## PIP1-5 (Aquaporin PIP1-5), Zea mays

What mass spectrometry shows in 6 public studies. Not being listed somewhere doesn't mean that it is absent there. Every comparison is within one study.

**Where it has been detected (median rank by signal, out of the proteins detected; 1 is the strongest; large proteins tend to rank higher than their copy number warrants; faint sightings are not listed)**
root (Zea mays with Herbaspirillum seropedicae); #160 of 1000 (1 study)
root; #170 of 1000 (4 studies, 2 to 240)

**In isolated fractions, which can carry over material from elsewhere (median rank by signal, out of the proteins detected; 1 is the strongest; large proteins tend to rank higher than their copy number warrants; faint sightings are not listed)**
root apoplast, apoplastic fluid; #200 of 1200 (1 study)

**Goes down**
roots of maize seedlings (var. Dekalb 7815) grown in CaCl2 solution | Herbaspirillum seropedicae HRC54 inoculation vs uninoculated | 2.2× (n=3)